Title: Arabidopsis thaliana Landsberg erecta leaves under high light with heat versus normal conditions at 18:00

Wild-type Landsberg erecta plants were exposed to high irradiance combined with elevated temperature, and rosette leaves were harvested at 18:00 alongside plants kept under normal conditions. Leaves were separated by non-aqueous density fractionation and protein amounts were summed over each whole gradient to estimate whole-leaf levels.

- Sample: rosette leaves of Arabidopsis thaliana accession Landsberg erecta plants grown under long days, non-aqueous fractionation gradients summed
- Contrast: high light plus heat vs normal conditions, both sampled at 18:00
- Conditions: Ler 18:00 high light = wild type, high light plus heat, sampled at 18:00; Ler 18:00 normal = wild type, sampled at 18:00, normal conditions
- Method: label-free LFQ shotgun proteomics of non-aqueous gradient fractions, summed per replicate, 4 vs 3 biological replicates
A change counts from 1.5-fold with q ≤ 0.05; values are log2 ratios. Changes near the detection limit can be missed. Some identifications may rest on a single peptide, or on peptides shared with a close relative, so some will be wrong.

Of 2343 proteins tested, 18 were higher and 1 lower in “Ler 18:00 high light” than in “Ler 18:00 normal”.

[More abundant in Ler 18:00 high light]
- HSP70-4 (Heat shock 70 kDa protein 4) [Q9LHA8]; +5.5, 4/4 agree, q=0.0005
- HSP90-3 (Heat shock protein 90-3) [P51818]; +4.4, 4/4 agree, q=0.03
- At5g12110 (Elongation factor 1-beta 1) [Q84WM9]; +3.9, 4/4 agree, q=0.03
- PAL1 (Phenylalanine ammonia-lyase 1) [P35510]; +3.7, 4/4 agree, q=0.03

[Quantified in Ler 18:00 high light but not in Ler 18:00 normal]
- HSP17.4A (17.4 kDa class I heat shock protein) [P19036]; 4/4 replicates
- HSP23.6 (23.6 kDa heat shock protein, mitochondrial) [Q96331]; 4/4 replicates
- HSP18.1 (18.1 kDa class I heat shock protein) [P19037]; 4/4 replicates
- HSP17.6B (17.6 kDa class I heat shock protein 2) [Q9ZW31]; 4/4 replicates
- CLPB1 (Chaperone protein ClpB1) [P42730]; 4/4 replicates
- HSP17.7 (17.7 kDa class II heat shock protein) [O81822]; 4/4 replicates
- HSP17.8 (17.8 kDa class I heat shock protein) [Q9LNW0]; 4/4 replicates
- HSP70-5 (Heat shock 70 kDa protein 5) [Q9S9N1]; 4/4 replicates
- HSP22.0 (22.0 kDa heat shock protein) [Q38806]; 4/4 replicates
- HSP17.4B (17.4 kDa class III heat shock protein) [Q9SYG1]; 4/4 replicates
- PAL2 (Phenylalanine ammonia-lyase 2) [P45724]; 4/4 replicates
- HSP70-8 (Heat shock 70 kDa protein 8) [Q9SKY8]; 4/4 replicates
- PUMPKIN (Uridylate kinase PUMPKIN, chloroplastic) [Q9LSA9]; 4/4 replicates
- MSBP2 (Membrane steroid-binding protein 2) [Q9M2Z4]; 4/4 replicates

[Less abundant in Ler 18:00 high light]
- TRXM2 (Thioredoxin M2, chloroplastic) [Q9SEU8]; -0.9, 4/4 agree, q=0.05

Most increases are heat shock chaperones: several small heat shock proteins, cytosolic HSP70s, HSP90-3 and the disaggregase ClpB1, a hallmark of the heat stress response. Phenylalanine ammonia-lyases 1 and 2, entry enzymes of phenylpropanoid and flavonoid synthesis, also rise, in line with protection against excess light.